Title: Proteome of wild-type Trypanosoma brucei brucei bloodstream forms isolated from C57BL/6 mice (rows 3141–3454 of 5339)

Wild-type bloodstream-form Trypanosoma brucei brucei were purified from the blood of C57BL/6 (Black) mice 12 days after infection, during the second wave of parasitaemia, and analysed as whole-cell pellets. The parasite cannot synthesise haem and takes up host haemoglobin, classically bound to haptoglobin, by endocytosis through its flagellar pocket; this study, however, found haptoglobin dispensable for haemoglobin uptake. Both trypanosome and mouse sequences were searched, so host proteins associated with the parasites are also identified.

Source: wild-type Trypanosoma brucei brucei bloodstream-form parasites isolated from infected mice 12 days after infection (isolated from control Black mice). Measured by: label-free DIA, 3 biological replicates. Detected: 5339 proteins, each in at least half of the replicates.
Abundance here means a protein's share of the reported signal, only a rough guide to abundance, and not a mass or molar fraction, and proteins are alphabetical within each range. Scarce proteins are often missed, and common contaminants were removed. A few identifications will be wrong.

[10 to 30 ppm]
Aldh3a2 (Aldehyde dehydrogenase family 3 member A2) from Mus musculus; Cd5l (CD5 antigen-like) from Mus musculus; Cfhr4 (Complement factor H-related 4) from Mus musculus; Cst6 (Cystatin E/M) from Mus musculus; Hal (Histidine ammonia-lyase) from Mus musculus; Ldha (L-lactate dehydrogenase A chain) from Mus musculus; Ltf (Lactotransferrin) from Mus musculus; Masp2 (Mannan-binding lectin serine protease 2) from Mus musculus; Mst1 (Hepatocyte growth factor-like protein) from Mus musculus; Nme2 (Nucleoside diphosphate kinase B) from Mus musculus; P01675 (Ig kappa chain V-VI region XRPC 44) from Mus musculus; Pkp1 (Plakophilin-1) from Mus musculus; Ppia (Peptidyl-prolyl cis-trans isomerase A) from Mus musculus.
REH2 (RNA editing associated helicase 2) from Trypanosoma brucei; Retn (Resistin) from Mus musculus; Tb05.5K5.160 (Uncharacterized protein) from Trypanosoma brucei; Tb10.v4.0044 (hypothetical protein, conserved); Tb10.v4.0246 (TET-Associated Glycosyltransferase domain-containing protein) from Trypanosoma brucei; Tb11.01.2730 (C2 domain-containing protein) from Trypanosoma brucei; Tb11.v5.0154 (WD domain, G-beta repeat, putative); Tb11.v5.0203 (hypothetical protein, conserved); Tb11.v5.0237 (hypothetical protein, conserved); Tb11.v5.0255 (DNA-directed RNA polymerase II, subunit 9, putative); Tb11.v5.0262 (hypothetical protein, conserved); Tb11.v5.0304 (cation transporter, putative); Tb11.v5.0396 (potassium voltage-gated channel, putative).
Tb11.v5.0638 (serine carboxypeptidase III precursor, putative); Tb11.v5.0652 (protein kinase, putative); Tb11.v5.0667 (poly(A) polymerase, putative); Tb11.v5.0832 (methyltransferase domain containing protein, putative); Tb927.1.1020 (leucine-rich repeat-containing protein) from Trypanosoma brucei; Tb927.1.1720 (cyclophilin 15, putative) from Trypanosoma brucei; Tb927.1.1730 (RNA-editing substrate binding complex protein RESC15) from Trypanosoma brucei; Tb927.1.2580 (exosome-associated protein 1); Tb927.1.3150 (Uncharacterized protein) from Trypanosoma brucei; Tb927.1.4250 (promoter binding protein 1) from Trypanosoma brucei; Tb927.1.690 (Uncharacterized protein) from Trypanosoma brucei; Tb927.10.11070 (hypothetical protein, conserved); Tb927.10.11180 (Ubiquitin-like modifier-activating enzyme ATG7, putative).
Tb927.10.11900 (MICOS complex subunit MIC20); Tb927.10.12120 (hypothetical protein, conserved); Tb927.10.12390 (cAMP response protein 6); Tb927.10.12850 (ttaggg binding factor); Tb927.10.13190 (actin-related protein 2/3 complex subunit 1, putative); Tb927.10.13370 (dynein light chain Tctex-type, putative); Tb927.10.13850 (ATP12 chaperone protein, putative); Tb927.10.14810 (multiprotein-bridging factor 1, putative); Tb927.10.14870 (hypothetical protein, conserved); Tb927.10.15310 (hypothetical protein, conserved); Tb927.10.15490 (GDP-mannose 4,6 dehydratase); Tb927.10.1960 (hypothetical protein, conserved); Tb927.10.2000 (actin-like protein, putative).
Tb927.10.2310 (hypothetical protein, conserved); Tb927.10.2520 (PrimPol-like protein 2); Tb927.10.2540 (adenylate kinase, putative); Tb927.10.2610 (Domain of unknown function (DUF1935), putative); Tb927.10.2720 (hypothetical protein, conserved); Tb927.10.2760 (ATPase family associated with various cellular activities (AAA), putative); Tb927.10.3010 (hook complex protein, conserved); Tb927.10.3090 (hypothetical protein, conserved); Tb927.10.3350 (major facilitator superfamily, putative); Tb927.10.3540 (DNA-directed RNA polymerase I subunit RPA31); Tb927.10.3790 (hypothetical protein, conserved); Tb927.10.4890 (zinc-finger of a C2HC-type, putative); Tb927.10.5050 (mitochondrial ATP synthase epsilon chain).
Tb927.10.5130 (Protein C21orf2 homolog, putative); Tb927.10.530 (Plasma-membrane choline transporter, putative); Tb927.10.5560 (GPI alpha-mannosyltransferase III); Tb927.10.6220 (5'-3' exoribonuclease D); Tb927.10.6410 (DNA mismatch repair protein MSH6); Tb927.10.6490 (KIAA1430 homologue, putative); Tb927.10.6550 (Poly(ADP-ribose) polymerase and DNA-Ligase Zn-finger region/Zinc-finger (CX5CX6HX5H) motif containing protein, putative); Tb927.10.7010 (COP9 signalosome complex subunit 3, putative); Tb927.10.710 (hypothetical protein, conserved); Tb927.10.7120 (microtubule inner protein MC3); Tb927.10.720 (Flagellum attachment zone protein 24); Tb927.10.7390 (PHF5-like protein, putative); Tb927.10.7580 (Exportin-5, putative).
Tb927.10.8160 (hypothetical protein, conserved); Tb927.10.8360 (Poly(A)-specific ribonuclease PARN-2); Tb927.10.8560 (small GTPase, putative); Tb927.10.8600 (Vps54-like protein, putative); Tb927.10.8900 (choline/ethanolamine phosphotransferase (CEPT)); Tb927.10.8960 (hypothetical protein, conserved); Tb927.10.9020 (Gcd10p family, putative); Tb927.10.9050 (pseudouridine synthase TruD, putative); Tb927.10.9260 (hypothetical protein, conserved); Tb927.10.9280 (hypothetical protein, conserved); Tb927.10.9660 (Splicing factor CRN, putative); Tb927.10.9770 (gamma-tubulin complex component 2); Tb927.11.10280 (metallo-peptidase, Clan MC, Family M14, putative).
Tb927.11.1040 (TFIIF-like transcription factor subunit 1); Tb927.11.10550 (hypothetical protein, conserved); Tb927.11.10860 (20S-pre-rRNA D-site endonuclease NOB1); Tb927.11.10870 (32 kDa ER-associated protein); Tb927.11.10880 (hypothetical protein, conserved); Tb927.11.11090 (Nucleoporin NUP140); Tb927.11.11700 (nucleotidyl transferase, putative); Tb927.11.12090 (endonuclease III, putative); Tb927.11.12270 (drug resistence protein, putative); Tb927.11.1260 (copper-transporting ATPase-like protein, putative); Tb927.11.12870 (hypothetical protein, conserved); Tb927.11.1360 (zinc-finger of a C2HC-type, putative); Tb927.11.1390 (class I transcription factor A, subunit 1).
Tb927.11.1400 (hypothetical protein, conserved); Tb927.11.14170 (hypothetical protein, conserved); Tb927.11.14380 (kinetoplast polyadenylation/uridylation factor 2); Tb927.11.14990 (hypothetical protein, conserved); Tb927.11.15460 (ATP-dependent DEAD/H RNA helicase, putative); Tb927.11.15830 (RNA methyltransferase, putative); Tb927.11.16050 (CS domain/TPR repeat, putative); Tb927.11.1610 (Exocyst complex component Sec6, putative); Tb927.11.16230 (Rna14-like protein); Tb927.11.16410 (enolase, putative); Tb927.11.16590 (RNA-binding protein, putative); Tb927.11.16610 (zinc-finger of a C2HC-type, putative); Tb927.11.16860 (RNA-editing substrate binding complex protein RESC3).
Tb927.11.1700 (hypothetical protein, conserved); Tb927.11.2070 (Flagellum attachment zone protein 36); Tb927.11.2150 (hypothetical protein, conserved); Tb927.11.2330 (molybdopterin synthase sulphurylase protein, putative); Tb927.11.2630 (diphthamide biosynthesis enzyme Dph1/Dph2 domain containing protein, putative); Tb927.11.2830 (hypothetical protein, conserved); Tb927.11.290 (Phosphatase and tensin homolog, putative); Tb927.11.3630 (nucleobase/nucleoside transporter 8.3); Tb927.11.3900 (glycosyltransferase family-like protein, putative); Tb927.11.4010 (hypothetical protein, conserved); Tb927.11.4470 (ULK family serine/threonine-protein kinase, putative); Tb927.11.460 (predicted WD40 repeat protein); Tb927.11.4710 (hypothetical protein, conserved).
Tb927.11.4970 (Chromatin assembly factor 1 subunit C); Tb927.11.5350 (myo-inositol/proton symporter (MIT)); Tb927.11.5550 (DNA polymerase theta); Tb927.11.600 (mitochondrial ATP synthase subunit e); Tb927.11.6060 (major facilitator superfamily, putative); Tb927.11.6190 (hypothetical protein, conserved); Tb927.11.6320 (MRB1-associated protein); Tb927.11.6540 (hypothetical protein, conserved); Tb927.11.6840 (hypothetical protein, conserved); Tb927.11.6970 (NADH-cytochrome b5 reductase-like protein); Tb927.11.7160 (cdc2-related kinase 8, putative); Tb927.11.7440 (hypothetical protein, conserved); Tb927.11.7530 (long-chain-fatty-acid-CoA ligase, putative).
Tb927.11.7702 (U6 snRNA-associated Sm-like protein LSm5); Tb927.11.7930 (RNA polymerase B subunit RPB8, putative); Tb927.11.8290 (DIS3-like exonuclease, putative); Tb927.11.8320 (hypothetical protein, conserved); Tb927.11.8410 (hypothetical protein, conserved); Tb927.11.8450 (Amastin surface glycoprotein, putative); Tb927.11.870 (mitochondrial ribosomal protein l23); Tb927.11.8930 (D123, putative); Tb927.11.9260 (hypothetical protein, conserved); Tb927.11.9490 (CobW/HypB/UreG, nucleotide-binding domain containing protein, putative); Tb927.11.9510 (nucleic acid binding protein, putative); Tb927.11.9650 (hypothetical protein, conserved); Tb927.11.9790 (calmodulin, putative).
Tb927.2.1890 (E2-like ubiquitin-conjugation enzyme); Tb927.2.2090 (SUMO-interacting motif-containing protein); Tb927.2.2370 (Vps51/Vps67, putative); Tb927.2.2460 (ubiquitin-conjugating enzyme E2, putative); Tb927.2.2900 (ARP2/3 complex subunit, putative); Tb927.2.3320 (65 kDa invariant surface glycoprotein); Tb927.2.3990 (GRIP-related Arf-binding domain containing protein, putative); Tb927.2.5970 (hypothetical protein, conserved); Tb927.3.1020 (Flagellum attachment zone protein 13); Tb927.3.1170 (TAP42-like family, putative); Tb927.3.1260 (hypothetical protein, conserved); Tb927.3.1280 (NPL4 family, putative); Tb927.3.1390 (LMBR1-like membrane protein, putative).
Tb927.3.1910 (Histone RNA hairpin-binding protein RNA-binding domain containing protein, putative); Tb927.3.2010 (hypothetical protein, conserved); Tb927.3.2070 (hypothetical protein, conserved); Tb927.3.2640 (hypothetical protein, conserved); Tb927.3.2750 (MYND-like zinc finger protein, putative); Tb927.3.3160 (Nuclear poly(A) polymerase 1); Tb927.3.3460 (succinate dehydrogenase flavoprotein subunit, putative); Tb927.3.3630 (Elongation factor Ts, mitochondrial, putative); Tb927.3.3680 (hypothetical protein, conserved); Tb927.3.3970 (Cell growth-regulating nucleolar protein, putative); Tb927.3.4120 (hypothetical protein, conserved); Tb927.3.4490 (protein farnesyltransferase alpha subunit, putative); Tb927.3.4560 (5'-AMP-activated protein kinase catalytic subunit alpha, putative) from Trypanosoma brucei.
Tb927.3.4580 (hypothetical protein, conserved); Tb927.3.4730 (leucine-rich repeat-containing protein); Tb927.3.5040 (hypothetical protein, conserved); Tb927.3.5130 (exonuclease, putative); Tb927.3.5250 (Zinc finger CCCH domain-containing protein 8); Tb927.3.5270 (DNA-directed RNA polymerases II subunit, putative); Tb927.3.5440 (SNF2 DNA repair protein, putative); Tb927.3.560 (expression site-associated gene 11 (ESAG11) protein, putative); Tb927.3.640 (hypothetical protein, conserved); Tb927.4.1110 (hypothetical protein, conserved); Tb927.4.1140 (phosphatidylinositol 4-kinase, putative); Tb927.4.1760 (Cardiolipin-dependent protein 17kDa); Tb927.4.1970 (Domain of unknown function DUF21, putative).
Tb927.4.2010 (acyl-CoA binding protein, putative); Tb927.4.2120 (WD40 repeat-containing protein); Tb927.4.2820 (hypothetical protein, conserved); Tb927.4.2850 (hypothetical protein, conserved); Tb927.4.3330 (EF-hand domain pair, putative); Tb927.4.3390 (tuzin, putative); Tb927.4.3800 (hypothetical protein, conserved); Tb927.4.4050 (glycosomal transporter (GAT1)); Tb927.4.4310 (Nucleoporin NUP64); Tb927.4.4560 (hypothetical protein, conserved); Tb927.5.1120 (Phage tail fibre repeat, putative); Tb927.5.1860 (hypothetical protein, conserved); Tb927.5.2310 (Phosphorylated CTD interacting factor 1 WW domain containing protein, putative).
Tb927.5.2760 (UDP-Gal or UDP-GlcNAc-dependent glycosyltransferase, putative); Tb927.5.2800 (Beta-lactamase superfamily domain containing protein, putative); Tb927.5.2900 (histone deacetylase 4); Tb927.5.3110 (Mitochondrial ribosomal protein L49); Tb927.5.3230 (hypothetical protein, conserved); Tb927.5.3640 (Mitochondrial SSU ribosomal protein, putative); Tb927.5.3860 (tubulin tyrosine ligase, putative); Tb927.5.3960 (arginine N-methyltransferase, type I); Tb927.5.3980 (mitochondrial ribosomal protein L15); Tb927.5.4050 (hypothetical protein, conserved); Tb927.6.1180 (transition fibre kinetoplastid-specific protein 1); Tb927.6.1250 (Mitochondrial SSU ribosomal protein 29); Tb927.6.1750 (Rab-GTPase-TBC domain containing protein, putative).
Tb927.6.1940 (leucine-rich repeat protein (LRRP), putative); Tb927.6.2250 (rac serine-threonine kinase, putative); Tb927.6.2710 (E3 ubiquitin-protein ligase HEL2, putative); Tb927.6.2900 (deoxynucleoside triphosphate triphosphohydrolase HD82); Tb927.6.3720 (hypothetical protein, conserved); Tb927.6.3820 (hypothetical protein, conserved); Tb927.6.3980 (hypothetical protein, conserved); Tb927.6.4360 (hypothetical protein, conserved); Tb927.6.440 (haptoglobin-hemoglobin receptor); Tb927.6.4470 (Inactive S-adenosylmethionine decarboxylase prozyme) from Trypanosoma brucei; Tb927.6.4680 (hypothetical protein, conserved); Tb927.6.5090 (hypothetical protein, conserved); Tb927.7.1200 (Protein of unknown function (DUF525), putative).
Tb927.7.1460 (hypothetical protein, conserved); Tb927.7.1680 (Uncharacterised conserved protein (DUF2305), putative); Tb927.7.2720 (translation initiation factor SUI1, putative); Tb927.7.2760 (Mitochondrial ribosomal protein L22); Tb927.7.3050 (Mitochondrial SSU ribosomal protein, putative); Tb927.7.3090 (Galactose oxidase, central domain containing protein, putative); Tb927.7.3270 (hypothetical protein, conserved); Tb927.7.3570 (hypothetical protein, conserved); Tb927.7.4800 (hypothetical protein, conserved); Tb927.7.5140 (hypothetical protein, conserved); Tb927.7.5150 (hypothetical protein, conserved); Tb927.7.540 (chaperone protein DnaJ, putative); Tb927.7.5530 (hypothetical protein, conserved).
Tb927.7.5750 (Anaphase promoting complex-associated Protein AP2); Tb927.7.5770 (Nuclear Dbf2-related kinase); Tb927.7.5910 (Autophagy-related protein 8.2); Tb927.7.6220 (calcium/calmodulin-dependent protein kinase, putative); Tb927.7.6580 (hypothetical protein); Tb927.7.660 (Jumonji domain protein CLD1); Tb927.7.6770 (Acyl CoA binding protein, putative); Tb927.7.6790 (hypothetical protein, conserved); Tb927.7.6960 (ubiquitin-conjugating enzyme E2, putative); Tb927.7.7030 (zinc-finger of a C2HC-type, putative); Tb927.7.7230 (NADH dehydrogenase, putative, nitroreductase); Tb927.7.910 (hypothetical protein, conserved); Tb927.8.1300 (hypothetical protein, conserved).
Tb927.8.1320 (hypothetical protein, conserved); Tb927.8.1770 (hypothetical protein, conserved); Tb927.8.2840 (hypothetical protein, conserved); Tb927.8.2910 (ER degradation-enhancing alpha-mannosidase-like protein 1, putative); Tb927.8.3380 (succinate dehydrogenase iron-sulfur subunit); Tb927.8.3500 (mms19 nucleotide excision repair protein homolog); Tb927.8.4220 (hypothetical protein, conserved); Tb927.8.4370 (hypothetical protein, conserved); Tb927.8.4880 (DNA polymerase alpha catalytic subunit); Tb927.8.5100 (hypothetical protein, conserved); Tb927.8.5130 (Present in the outer mitochondrial membrane proteome 41); Tb927.8.5240 (Domain of unknown function DUF221, putative); Tb927.8.5260 (60S ribosomal protein L39, putative).
Tb927.8.5560 (NADH dehydrogenase (ubiquinone) 1 beta subcomplex subunit, putative); Tb927.8.580 (MICOS complex subunit 40); Tb927.8.5910 (hypothetical protein); Tb927.8.5960 (coiled-coil domain-containing protein 153, putative); Tb927.8.6080 (Glycerophosphoryl diester phosphodiesterase family, putative); Tb927.8.6130 (hypothetical protein, conserved); Tb927.8.670 (hypothetical protein, conserved); Tb927.8.6790 (hypothetical protein, conserved); Tb927.8.7200 (Region in Clathrin and VPS, putative); Tb927.8.770 (SUMO-interacting motif-containing protein); Tb927.8.7800 (hypothetical protein, conserved); Tb927.8.8070 (conserved protein); Tb927.8.8200 (Flagellar-associated protein 59, putative).
Tb927.9.10340 (Polyamine transporter 1, putative); Tb927.9.10350 (Snf7, putative); Tb927.9.10500 (HAD hydrolase, TIGR01456 family/HAD hydrolase, family IIA, putative); Tb927.9.10710 (hsp70 subfamily B suppressor 1); Tb927.9.11500 (anaphase-promoting complex subunit 2); Tb927.9.11600 (glycosomal membrane protein); Tb927.9.12330 (thioredoxin, putative); Tb927.9.12380 (Histidine phosphatase superfamily (branch 1), putative); Tb927.9.12720 (Ribonuclease D); Tb927.9.12870 (trafficking protein particle complex subunit 1, putative); Tb927.9.13460 (Spt4/RpoE2 zinc finger, putative); Tb927.9.1380 (hypothetical protein, conserved); Tb927.9.14030 (hypothetical protein, conserved).
Tb927.9.1410 (SUMO-interacting motif-containing protein); Tb927.9.2075 (Flagellum attachment zone protein 44); Tb927.9.3590 (monothiol glutaredoxin, putative); Tb927.9.3860 (Dyggve-Melchior-Clausen syndrome protein, putative); Tb927.9.3930 (hypothetical protein, conserved); Tb927.9.3970 (nicotinamidase, putative); Tb927.9.4200 (fatty acyl CoA synthetase 2); Tb927.9.5960 (succinate dehydrogenase iron-sulfur subunit, putative); Tb927.9.7260 (RNA-editing substrate binding complex protein RESC14); Tb927.9.7690 (SUMO-interacting motif-containing protein); Tb927.9.7700 (palmitoyl acyltransferase 1, putative); Tb927.9.7740 (lipid-like atypical dual specificity phosphatase, putative); Tb927.9.8160 (chaperone protein DnaJ, putative).
Tb927.9.9970 (Small nuclear RNA gene activation protein (SNAP) 50); Tfrc (Transferrin receptor protein 1) from Mus musculus.